Schizosaccharomyces pombe SPAC30C2.04 tRNA-aminoacylation cofactor arc1

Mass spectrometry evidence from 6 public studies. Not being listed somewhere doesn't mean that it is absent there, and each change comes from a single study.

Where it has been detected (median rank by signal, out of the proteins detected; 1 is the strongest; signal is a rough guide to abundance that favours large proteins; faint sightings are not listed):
* cultured cells; rank 300 of 1800 (4 studies, 200 to 350)

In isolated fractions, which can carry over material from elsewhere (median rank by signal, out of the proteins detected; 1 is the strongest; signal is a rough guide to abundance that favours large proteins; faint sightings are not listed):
* cultured cells, culture medium; rank 130 of 2800 (1 study)

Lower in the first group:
* phosphate-free medium for 8 h vs before starvation — Schizosaccharomyces pombe whole-cell lysates — 1.4-fold
* phosphate-free medium for 12 h vs before starvation — Schizosaccharomyces pombe whole-cell lysates — 1.6-fold
* phosphate-free medium for 24 h vs before starvation — Schizosaccharomyces pombe whole-cell lysates — 1.8-fold